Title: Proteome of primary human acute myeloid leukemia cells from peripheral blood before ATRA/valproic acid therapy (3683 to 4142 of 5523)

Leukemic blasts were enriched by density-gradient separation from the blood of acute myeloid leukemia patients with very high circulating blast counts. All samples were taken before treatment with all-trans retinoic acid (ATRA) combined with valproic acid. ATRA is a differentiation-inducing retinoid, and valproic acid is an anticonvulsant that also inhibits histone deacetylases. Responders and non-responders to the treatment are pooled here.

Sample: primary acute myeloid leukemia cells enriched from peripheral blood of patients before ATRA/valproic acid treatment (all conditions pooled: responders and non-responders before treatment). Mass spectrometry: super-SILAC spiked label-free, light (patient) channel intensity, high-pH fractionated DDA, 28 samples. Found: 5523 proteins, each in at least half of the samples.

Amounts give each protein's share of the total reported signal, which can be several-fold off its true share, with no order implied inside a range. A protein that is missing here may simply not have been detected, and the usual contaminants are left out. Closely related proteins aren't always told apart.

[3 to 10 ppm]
- Multidrug resistance-associated protein 1 (ABCC1)
- Isobutyryl-CoA dehydrogenase, mitochondrial (ACAD8)
- Peroxisomal acyl-coenzyme A oxidase 3 (ACOX3)
- Acetyl-coenzyme A synthetase, cytoplasmic (ACSS2)
- Actin-related protein 10 (ACTR10)
- Disintegrin and metalloproteinase domain-containing protein 17 (ADAM17)
- Disintegrin and metalloproteinase domain-containing protein 8 (ADAM8)
- Adenylate cyclase type 9 (ADCY9)
- Beta-adducin (ADD2)
- Adipose-secreted signaling protein (ADISSP)
- A-kinase anchor protein 1, mitochondrial (AKAP1)
- Alpha-aminoadipic semialdehyde dehydrogenase (ALDH7A1)
- GDP-Man:Man(3)GlcNAc(2)-PP-Dol alpha-1,2-mannosyltransferase (ALG11)
- Dol-P-Man:Man(7)GlcNAc(2)-PP-Dol alpha-1,6-mannosyltransferase (ALG12)
- AMP deaminase 3 (AMPD3)
- Anaphase-promoting complex subunit 1 (ANAPC1)
- Ankyrin repeat domain-containing protein 13A (ANKRD13A)
- Ankyrin repeat domain-containing protein 17 (ANKRD17)
- AP-1 complex-associated regulatory protein (AP1AR)
- Serine/threonine-protein kinase A-Raf (ARAF)
- Rho GTPase-activating protein 15 (ARHGAP15)
- E3 ubiquitin-protein ligase ARIH1 (ARIH1)
- ADP-ribosylation factor-like protein 3 (ARL3)
- Armadillo repeat-containing protein 6 (ARMC6)
- Armadillo-like helical domain-containing protein 3 (ARMH3)
- Activating signal cointegrator 1 complex subunit 1 (ASCC1)
- Activating signal cointegrator 1 complex subunit 2 (ASCC2)
- Asparagine synthetase [glutamine-hydrolyzing] (ASNS)
- Arginyl-tRNA--protein transferase 1 (ATE1)
- Polyamine-transporting ATPase 13A3 (ATP13A3)
- Ataxin-2 (ATXN2)
- Beta-1,4-galactosyltransferase 1 (B4GALT1)
- BAG family molecular chaperone regulator 5 (BAG5)
- Bromodomain adjacent to zinc finger domain protein 2A (BAZ2A)
- B-cell receptor-associated protein 29 (BCAP29)
- Branched-chain-amino-acid aminotransferase, cytosolic (BCAT1)
- Myc box-dependent-interacting protein 1 (BIN1)
- Vesicle transport protein SEC20 (BNIP1)
- BCL2/adenovirus E1B 19 kDa protein-interacting protein 2 (BNIP2)
- Bisphosphoglycerate mutase (BPGM)
- Bromodomain-containing protein 1 (BRD1)
- Bromodomain-containing protein 7 (BRD7)
- Bromodomain-containing protein 8 (BRD8)
- Uncharacterized protein C11orf98 (C11orf98)
- Leydig cell tumor 10 kDa protein homolog (C19orf53)
- Ashwin (C2orf49)
- Calcium-binding and coiled-coil domain-containing protein 2 (CALCOCO2)
- 3-oxoacyl-[acyl-carrier-protein] reductase (CBR4)
- Coiled-coil domain-containing protein 88B (CCDC88B)
- Coiled-coil domain-containing protein 9 (CCDC9)
- Coiled-coil domain-containing protein 97 (CCDC97)
- CMRF35-like molecule 1 (CD300LF)
- T-cell surface glycoprotein CD4 (CD4)
- CD48 antigen (CD48)
- Lymphocyte function-associated antigen 3 (CD58)
- CD82 antigen (CD82)
- Cell division cycle protein 27 homolog (CDC27)
- Cyclin-dependent kinase 13 (CDK13)
- Cyclin-dependent kinase 5 (CDK5)
- Cyclin-dependent kinase 7 (CDK7)
- Chromodomain Y-like protein (CDYL)
- Cell adhesion molecule CEACAM6 (CEACAM6)
- CCAAT/enhancer-binding protein alpha (CEBPA)
- CCAAT/enhancer-binding protein delta (CEBPD)
- CCAAT/enhancer-binding protein epsilon (CEBPE)
- Major centromere autoantigen B (CENPB)
- Centromere protein F (CENPF)
- Centrosomal protein of 135 kDa (CEP135)
- Craniofacial development protein 1 (CFDP1)
- Chromodomain-helicase-DNA-binding protein 3 (CHD3)
- Chromodomain-helicase-DNA-binding protein 8 (CHD8)
- Cytosolic iron-sulfur assembly component 2A (CIAO2A)
- CLIP-associating protein 1 (CLASP1)
- Dual specificity protein kinase CLK3 (CLK3)
- Clustered mitochondria protein homolog (CLUH)
- CKLF-like MARVEL transmembrane domain-containing protein 6 (CMTM6)
- CCR4-NOT transcription complex subunit 10 (CNOT10)
- Centriolin (CNTRL)
- Cytochrome c oxidase assembly factor 6 homolog (COA6)
- Catechol O-methyltransferase domain-containing protein 1 (COMTD1)
- COP9 signalosome complex subunit 7a (COPS7A)
- NADPH-dependent 3-demethoxyubiquinone 3-hydroxylase, mitochondrial (COQ7)
- Copine-8 (CPNE8)
- Carboxypeptidase Q (CPQ)
- Beta/gamma crystallin domain-containing protein 1 (CRYBG1)
- Catenin delta-1 (CTNND1)
- Cathepsin W (CTSW)
- Protein CUSTOS (CUSTOS)
- DDB1- and CUL4-associated factor 1 (DCAF1)
- mRNA-decapping enzyme 1A (DCP1A)
- Probable ATP-dependent RNA helicase DDX28 (DDX28)
- ATP-dependent RNA helicase DDX3Y (DDX3Y)
- Probable ATP-dependent RNA helicase DDX49 (DDX49)
- Neutrophil defensin 3 (DEFA3)
- DENN domain-containing protein 3 (DENND3)
- Delta(24)-sterol reductase (DHCR24)
- Protein diaphanous homolog 2 (DIAPH2)
- Endoribonuclease Dicer (DICER1)
- Dynein axonemal assembly factor 5 (DNAAF5)
- DnaJ homolog subfamily C member 1 (DNAJC1)
- Dedicator of cytokinesis protein 5 (DOCK5)
- Dolichyldiphosphatase 1 (DOLPP1)
- Protein DOP1B (DOP1B)
- Dipeptidyl peptidase 9 (DPP9)
- Protein C-mannosyl-transferase DPY19L1 (DPY19L1)
- Dystonin (DST)
- Dual specificity protein phosphatase 23 (DUSP23)
- Eukaryotic elongation factor 2 kinase (EEF2K)
- Eukaryotic translation initiation factor 4 gamma 3 (EIF4G3)
- ELMO domain-containing protein 2 (ELMOD2)
- Elongin-A (ELOA)
- Very long chain fatty acid elongase 5 (ELOVL5)
- Elongator complex protein 2 (ELP2)
- Elongator complex protein 3 (ELP3)
- ER membrane protein complex subunit 4 (EMC4)
- Bis(5'-adenosyl)-triphosphatase ENPP4 (ENPP4)
- Epidermal growth factor receptor kinase substrate 8 (EPS8)
- General transcription and DNA repair factor IIH helicase/translocase subunit XPB (ERCC3)
- Exocyst complex component 2 (EXOC2)
- Exocyst complex component 7 (EXOC7)
- Glycosaminoglycan xylosylkinase (FAM20B)
- Protein FAM50A (FAM50A)
- Protein FAM91A1 (FAM91A1)
- F-box only protein 7 (FBXO7)
- rRNA-processing protein FCF1 homolog (FCF1)
- FH1/FH2 domain-containing protein 1 (FHOD1)
- Filamin A-interacting protein 1-like (FILIP1L)
- Peptidyl-prolyl cis-trans isomerase FKBP11 (FKBP11)
- Receptor-type tyrosine-protein kinase FLT3 (FLT3)
- Protein farnesyltransferase subunit beta (FNTB)
- Forkhead box protein K1 (FOXK1)
- Alpha-ketoglutarate-dependent dioxygenase FTO (FTO)
- UAP56-interacting factor (FYTTD1)
- GA-binding protein subunit beta-1 (GABPB1)
- Glutamine amidotransferase-like class 1 domain-containing protein 1 (GATD1)
- Golgi to ER traffic protein 4 homolog (GET4)
- ADP-ribosylation factor-binding protein GGA1 (GGA1)
- ADP-ribosylation factor-binding protein GGA3 (GGA3)
- Gamma-glutamylaminecyclotransferase (GGACT)
- Glutamine synthetase (GLUL)
- Glucosamine 6-phosphate N-acetyltransferase (GNPNAT1)
- Golgi phosphoprotein 3-like (GOLPH3L)
- GPI-anchor transamidase component GPAA1 (GPAA1)
- G patch domain-containing protein 8 (GPATCH8)
- GRAM domain-containing protein 4 (GRAMD4)
- Glutathione S-transferase Mu 2 (GSTM2)
- General transcription factor IIE subunit 1 (GTF2E1)
- Histidine--tRNA ligase, mitochondrial (HARS2)
- Holocytochrome c-type synthase (HCCS)
- Protein deacetylase HDAC6 (HDAC6)
- 5'-deoxynucleotidase HDDC2 (HDDC2)
- HEAT repeat-containing protein 3 (HEATR3)
- Probable E3 ubiquitin-protein ligase HERC4 (HERC4)
- HLA class I histocompatibility antigen, alpha chain E (HLA-E)
- BLOC-2 complex member HPS6 (HPS6)
- Hemopexin (HPX)
- Heat shock 70 kDa protein 13 (HSPA13)
- Intercellular adhesion molecule 1 (ICAM1)
- Interferon-induced transmembrane protein 1 (IFITM1/IFITM2/IFITM3)
- Interleukin-18 (IL18)
- Inhibitor of growth protein 5 (ING5)
- Chromatin-remodeling ATPase INO80 (INO80)
- Type II inositol 1,4,5-trisphosphate 5-phosphatase (INPP5B)
- Phosphatidylinositol 3,4,5-trisphosphate 5-phosphatase 2 (INPPL1)
- Interleukin-1 receptor-associated kinase 4 (IRAK4)
- Interferon regulatory factor 3 (IRF3)
- Inositol-3-phosphate synthase 1 (ISYNA1)
- E3 ubiquitin-protein ligase Itchy homolog (ITCH)
- Inositol 1,4,5-trisphosphate-gated calcium channel ITPR3 (ITPR3)
- Inositol 1,4,5-trisphosphate receptor-interacting protein (ITPRIP)
- Tyrosine-protein kinase JAK1 (JAK1)
- Janus kinase and microtubule-interacting protein 1 (JAKMIP1)
- E3 ubiquitin-protein ligase KCMF1 (KCMF1)
- Lysine-specific demethylase 5A (KDM5A)
- Kelch-like ECH-associated protein 1 (KEAP1)
- DNA/RNA-binding protein KIN17 (KIN)
- Kinetochore-associated protein 1 (KNTC1)
- LanC-like protein 2 (LANCL2)
- Neutrophil gelatinase-associated lipocalin (LCN2)
- LIM domain-binding protein 1 (LDB1)
- Leukocyte immunoglobulin-like receptor subfamily B member 4 (LILRB4)
- LIM domain-containing protein 1 (LIMD1)
- LIM domain-containing protein 2 (LIMD2)
- DISP complex protein LRCH3 (LRCH3)
- Leucine-rich melanocyte differentiation-associated protein (LRMDA)
- Leucine-rich repeat-containing protein 41 (LRRC41)
- Volume-regulated anion channel subunit LRRC8D (LRRC8D)
- Protein LSM12 (LSM12)
- Complex III assembly factor LYRM7 (LYRM7)
- Transcription factor MafG (MAFG)
- Microtubule-associated protein 1A (MAP1A)
- Mitogen-activated protein kinase kinase kinase kinase 4 (MAP4K4)
- MAP7 domain-containing protein 1 (MAP7D1)
- MAP kinase-activated protein kinase 2 (MAPKAPK2)
- MARCKS-related protein (MARCKSL1)
- Meiosis regulator and mRNA stability factor 1 (MARF1)
- Methionine--tRNA ligase, mitochondrial (MARS2)
- Myc-associated zinc finger protein (MAZ)
- Germinal-center associated nuclear protein (MCM3AP)
- Chromatin modification-related protein MEAF6 (MEAF6)
- Enoyl-[acyl-carrier-protein] reductase, mitochondrial (MECR)
- Mediator of RNA polymerase II transcription subunit 16 (MED16)
- Mediator of RNA polymerase II transcription subunit 20 (MED20)
- Mediator of RNA polymerase II transcription subunit 6 (MED6)
- Mediator of RNA polymerase II transcription subunit 7 (MED7)
- Mediator of RNA polymerase II transcription subunit 8 (MED8)
- N(6)-adenosine-methyltransferase non-catalytic subunit METTL14 (METTL14)
- Microfibril-associated glycoprotein 4 (MFAP4)
- Mitofusin-1 (MFN1)
- Monoglyceride lipase (MGLL)
- Methylated-DNA--protein-cysteine methyltransferase (MGMT)
- Mesoderm induction early response protein 1 (MIER1)
- Mitochondrial intermediate peptidase (MIPEP)
- Mixed lineage kinase domain-like protein (MLKL)
- Protein ENL (MLLT1)
- Methylmalonic aciduria type A protein, mitochondrial (MMAA)
- Corrinoid adenosyltransferase MMAB (MMAB)
- Multimerin-1 (MMRN1)
- Multiple myeloma tumor-associated protein 2 (MMTAG2)
- MOB kinase activator 3A (MOB3A)
- MORF4 family-associated protein 1 (MRFAP1)
- rRNA methyltransferase 3, mitochondrial (MRM3)
- Large ribosomal subunit protein bL27m (MRPL27)
- Large ribosomal subunit protein mL42 (MRPL42)
- Large ribosomal subunit protein mL52 (MRPL52)
- Large ribosomal subunit protein mL63 (MRPL57)
- Small ribosomal subunit protein uS11m (MRPS11)
- Small ribosomal subunit protein bS18m (MRPS18C)
- RNA-binding protein Musashi homolog 2 (MSI2)
- NADH-ubiquinone oxidoreductase chain 4 (MT-ND4)
- 5-formyltetrahydrofolate cyclo-ligase (MTHFS)
- Translation initiation factor IF-3, mitochondrial (MTIF3)
- Myotubularin-related protein 12 (MTMR12)
- Diphosphomevalonate decarboxylase (MVD)
- Myeloid differentiation primary response protein MyD88 (MYD88)
- Unconventional myosin-Ie (MYO1E)
- Mitotic-spindle organizing protein 2B (MZT2B)
- Neural cell adhesion molecule 1 (NCAM1)
- Condensin-2 complex subunit D3 (NCAPD3)
- Nck-associated protein 5-like (NCKAP5L)
- Nuclear factor of activated T-cells, cytoplasmic 2 (NFATC2)
- Transcription factor NF-E2 45 kDa subunit (NFE2)
- Nuclear factor 1 X-type (NFIX)
- NFU1 iron-sulfur cluster scaffold homolog, mitochondrial (NFU1)
- Ninein (NIN)
- Notchless protein homolog 1 (NLE1)
- Nucleolar protein 8 (NOL8)
- Glucocorticoid receptor (NR3C1)
- Nurim (NRM)
- 5'-nucleotidase domain-containing protein 2 (NT5DC2)
- Endonuclease III-like protein 1 (NTHL1)
- NudC domain-containing protein 2 (NUDCD2)
- Oxidized purine nucleoside triphosphate hydrolase (NUDT1)
- Nucleoporin NUP42 (NUP42)
- NTF2-related export protein 2 (NXT2)
- 2'-5'-oligoadenylate synthase 2 (OAS2)
- OCIA domain-containing protein 2 (OCIAD2)
- Protein odr-4 homolog (ODR4)
- Oxidized low-density lipoprotein receptor 1 (OLR1)
- Origin recognition complex subunit 4 (ORC4)
- Oxysterol-binding protein-related protein 9 (OSBPL9)
- OTU domain-containing protein 4 (OTUD4)
- Deubiquitinase OTUD6B (OTUD6B)
- Esterase OVCA2 (OVCA2)
- P2X purinoceptor 4 (P2RX4)
- Protein mono-ADP-ribosyltransferase PARP4 (PARP4)
- Probable proline--tRNA ligase, mitochondrial (PARS2)
- Beta-parvin (PARVB)
- Protein PAT1 homolog 1 (PATL1)
- Phosducin-like protein 3 (PDCL3)
- PDZ and LIM domain protein 2 (PDLIM2)
- PDZ and LIM domain protein 5 (PDLIM5)
- PDZ and LIM domain protein 7 (PDLIM7)
- Astrocytic phosphoprotein PEA-15 (PEA15)
- PHD finger protein 14 (PHF14)
- Histone lysine demethylase PHF8 (PHF8)
- Phosphorylase b kinase regulatory subunit beta (PHKB)
- Phosphorylase b kinase gamma catalytic chain, liver/testis isoform (PHKG2)
- Phosphatidylinositol 4-kinase type 2-alpha (PI4K2A)
- E3 SUMO-protein ligase PIAS1 (PIAS1)
- Protein PIGBOS1 (PIGBOS1)
- Phosphatidylinositol 3-kinase catalytic subunit type 3 (PIK3C3)
- Phospholipase D1 (PLD1)
- Phosphomannomutase 2 (PMM2)
- DNA polymerase delta subunit 3 (POLD3)
- DNA-directed DNA/RNA polymerase mu (POLM)
- DNA-directed RNA polymerases I and III subunit RPAC2 (POLR1D)
- DNA-directed RNA polymerase II subunit RPB9 (POLR2I)
- DNA-directed RNA polymerase II subunit RPB11-a (POLR2J/POLR2J3/POLR2J2)
- DNA-directed RNA polymerase, mitochondrial (POLRMT)
- Nuclear envelope pore membrane protein POM 121C (POM121C)
- Serum paraoxonase/arylesterase 2 (PON2)
- Protein phosphatase 1B (PPM1B)
- Serine/threonine-protein phosphatase 2A 56 kDa regulatory subunit alpha isoform (PPP2R5A)
- 5'-AMP-activated protein kinase subunit beta-1 (PRKAB1)
- cAMP-dependent protein kinase catalytic subunit alpha (PRKACA)
- Serine/threonine-protein kinase D2 (PRKD2)
- Protein arginine N-methyltransferase 3 (PRMT3)
- N-acetyltaurine hydrolase (PTER)
- Phosphatidylglycerophosphatase and protein-tyrosine phosphatase 1 (PTPMT1)
- Tyrosine-protein phosphatase non-receptor type 2 (PTPN2)
- Tyrosine-protein phosphatase non-receptor type 23 (PTPN23)
- Pumilio homolog 1 (PUM1)
- Glutamyl-tRNA(Gln) amidotransferase subunit A, mitochondrial (QRSL1)
- Queuine tRNA-ribosyltransferase accessory subunit 2 (QTRT2)
- Ras-related protein Rab-24 (RAB24)
- Ras-related protein Rab-34 (RAB34)
- Ras-related protein Rab-3A (RAB3A/RAB3C)
- Prenylated Rab acceptor protein 1 (RABAC1)
- Ran-binding protein 9 (RANBP9)
- Ras GTPase-activating protein 2 (RASA2)
- Ras association domain-containing protein 2 (RASSF2)
- RNA-binding motif, single-stranded-interacting protein 1 (RBMS1)
- CAAX prenyl protease 2 (RCE1)
- Proto-oncogene c-Rel (REL)
- MHC class II regulatory factor RFX1 (RFX1)
- DNA-binding protein RFX5 (RFX5)
- RILP-like protein 2 (RILPL2)
- Ras and Rab interactor 2 (RIN2)
- Ras and Rab interactor 3 (RIN3)
- Required for meiotic nuclear division protein 1 homolog (RMND1)
- E3 ubiquitin-protein transferase RMND5A (RMND5A)
- mRNA-capping enzyme (RNGTT)
- Ribonuclease P protein subunit p40 (RPP40)
- Pseudouridylate synthase RPUSD2 (RPUSD2)
- Replication termination factor 2 (RTF2)
- NAD(P)H oxidoreductase RTN4IP1, mitochondrial (RTN4IP1)
- Protein SAAL1 (SAAL1)
- Sterile alpha motif domain-containing protein 9 (SAMD9)
- Histone deacetylase complex subunit SAP130 (SAP130)
- Sarcosine dehydrogenase, mitochondrial (SARDH)
- Sec1 family domain-containing protein 2 (SCFD2)
- SCY1-like protein 2 (SCYL2)
- Protein SDA1 homolog (SDAD1)
- Splicing regulator SDE2 (SDE2)
- Stromal cell-derived factor 2 (SDF2)
- L-selectin (SELL)
- Semaphorin-4A (SEMA4A)
- Sentrin-specific protease 3 (SENP3)
- Selenide, water dikinase 2 (SEPHS2)
- Histone-lysine N-methyltransferase SETD1A (SETD1A)
- Sideroflexin-2 (SFXN2)
- Sideroflexin-4 (SFXN4)
- SH3KBP1-binding protein 1 (SHKBP1)
- Serine hydroxymethyltransferase, cytosolic (SHMT1)
- Sialoadhesin (SIGLEC1)
- Suppressor of IKBKE 1 (SIKE1)
- Solute carrier family 12 member 6 (SLC12A6)
- Solute carrier family 12 member 9 (SLC12A9)
- Monocarboxylate transporter 1 (SLC16A1)
- Sialin (SLC17A5)
- Neutral amino acid transporter A (SLC1A4)
- Mitochondrial thiamine pyrophosphate carrier (SLC25A19)
- Mitochondrial outer membrane protein SLC25A46 (SLC25A46)
- Long-chain fatty acid transport protein 1 (SLC27A1)
- Equilibrative nucleoside transporter 1 (SLC29A1)
- Proton-coupled zinc antiporter SLC30A5 (SLC30A5)
- Solute carrier family 35 member E1 (SLC35E1)
- Zinc transporter ZIP11 (SLC39A11)
- High affinity cationic amino acid transporter 1 (SLC7A1)
- Large neutral amino acids transporter small subunit 1 (SLC7A5)
- Schlafen family member 11 (SLFN11)
- SWI/SNF-related matrix-associated actin-dependent regulator of chromatin subfamily D member 1 (SMARCD1)
- Vacuolar-sorting protein SNF8 (SNF8)
- Sterol O-acyltransferase 1 (SOAT1)
- Sortilin (SORT1)
- Transcription factor Sp3 (SP3)
- Transcription factor Sp4 (SP4)
- STAM-binding protein (STAMBP)
- Double-stranded RNA-binding protein Staufen homolog 2 (STAU2)
- Syntaxin-16 (STX16)
- Syntaxin-17 (STX17)
- Syntaxin-3 (STX3)
- Syntaxin-binding protein 5 (STXBP5)
- Small ubiquitin-related modifier 3 (SUMO3)
- Surfeit locus protein 1 (SURF1)
- Small VCP/p97-interacting protein (SVIP)
- Synapse-associated protein 1 (SYAP1)
- E3 ubiquitin-protein ligase synoviolin (SYVN1)
- Transforming acidic coiled-coil-containing protein 3 (TACC3)
- Transcription initiation factor TFIID subunit 10 (TAF10)
- TAF5-like RNA polymerase II p300/CBP-associated factor-associated factor 65 kDa subunit 5L (TAF5L)
- Transcription initiation factor TFIID subunit 6 (TAF6)
- TATA-box-binding protein (TBP)
- Transcription elongation factor A protein-like 3 (TCEAL3)
- Ribosome quality control complex subunit TCF25 (TCF25)
- Telomere length regulation protein TEL2 homolog (TELO2)
- Transforming growth factor-beta receptor-associated protein 1 (TGFBRAP1)
- Talin-2 (TLN2)
- Transmembrane 9 superfamily member 1 (TM9SF1)
- Transmembrane protein 160 (TMEM160)
- Endosomal/lysosomal proton channel TMEM175 (TMEM175)
- Transmembrane protein 201 (TMEM201)
- Transmembrane protein 245 (TMEM245)
- Sigma intracellular receptor 2 (TMEM97)
- Transmembrane protein with metallophosphoesterase domain (TMPPE)
- Transmembrane and ubiquitin-like domain-containing protein 1 (TMUB1)
- Protein Tob2 (TOB2)
- Torsin-1A-interacting protein 2 (TOR1AIP2)
- Torsin-1B (TOR1B)
- Tumor protein D52 (TPD52)
- Tropomyosin alpha-1 chain (TPM1)
- TNF receptor-associated factor 2 (TRAF2)
- Trafficking protein particle complex subunit 11 (TRAPPC11)
- Trafficking protein particle complex subunit 4 (TRAPPC4)
- Trafficking protein particle complex subunit 5 (TRAPPC5)
- Trafficking protein particle complex subunit 8 (TRAPPC8)
- E3 ubiquitin-protein ligase TRIM56 (TRIM56)
- E3 ubiquitin-protein ligase TRIM58 (TRIM58)
- E3 ubiquitin-protein ligase TRIM65 (TRIM65)
- Thyroid receptor-interacting protein 11 (TRIP11)
- Pachytene checkpoint protein 2 homolog (TRIP13)
- Activating signal cointegrator 1 (TRIP4)
- Transient receptor potential cation channel subfamily V member 2 (TRPV2)
- Tetratricopeptide repeat protein 19, mitochondrial (TTC19)
- Tetratricopeptide repeat protein 38 (TTC38)
- Tetratricopeptide repeat protein 9C (TTC9C)
- Tubulin beta-2B chain (TUBB2B/TUBB2A)
- Gamma-tubulin complex component 4 (TUBGCP4)
- Thioredoxin-interacting protein (TXNIP)
- UDP-N-acetylhexosamine pyrophosphorylase-like protein 1 (UAP1L1)
- Ubiquitin-associated protein 2 (UBAP2)
- Ubiquitin-associated and SH3 domain-containing protein B (UBASH3B)
- Ubiquitin-conjugating enzyme E2 D1 (UBE2D1/UBE2D4)
- Ubiquitin-conjugating enzyme E2 E1 (UBE2E1)
- Ubiquitin/ISG15-conjugating enzyme E2 L6 (UBE2L6)
- Ubiquitin conjugation factor E4 B (UBE4B)
- Ubiquilin-2 (UBQLN2)
- UBX domain-containing protein 6 (UBXN6)
- BRCA1-A complex subunit RAP80 (UIMC1)
- Regulator of nonsense transcripts 3B (UPF3B)
- Ubiquinol-cytochrome c reductase complex assembly factor 1 (UQCC1)
- Vesicle transport protein USE1 (USE1)
- Upstream stimulatory factor 1 (USF1)
- Upstream stimulatory factor 2 (USF2)
- Ubiquitin carboxyl-terminal hydrolase 19 (USP19)
- rRNA-processing protein UTP23 homolog (UTP23)
- U3 small nucleolar RNA-associated protein 25 homolog (UTP25)
- Deubiquitinating protein VCPIP1 (VCPIP1)
- Spermatogenesis-defective protein 39 homolog (VIPAS39)
- Vacuolar ATPase assembly protein VMA12 (VMA12)
- Vacuolar protein sorting-associated protein 28 homolog (VPS28)
- Vacuolar protein sorting-associated protein 52 homolog (VPS52)
- Serine/threonine-protein kinase VRK3 (VRK3)
- WASH complex subunit 3 (WASHC3)
- WD repeat-containing protein 48 (WDR48)
- tRNA (34-2'-O)-methyltransferase regulator WDR6 (WDR6)
- WD repeat-containing protein 89 (WDR89)
- Serine/threonine-protein kinase WNK1 (WNK1)
- Telomerase Cajal body protein 1 (WRAP53)
- Exportin-4 (XPO4)
- Splicing factor YJU2 (YJU2)
- Synaptobrevin homolog YKT6 (YKT6)
- Zinc finger CCHC domain-containing protein 3 (ZCCHC3)
- Zinc finger MYM-type protein 2 (ZMYM2)
- Zinc finger protein 280D (ZNF280D)
- E3 ubiquitin-protein ligase ZNF598 (ZNF598)
- Zinc finger protein 687 (ZNF687)
- Zinc finger protein 740 (ZNF740)
- Zinc finger protein ZPR1 (ZPR1)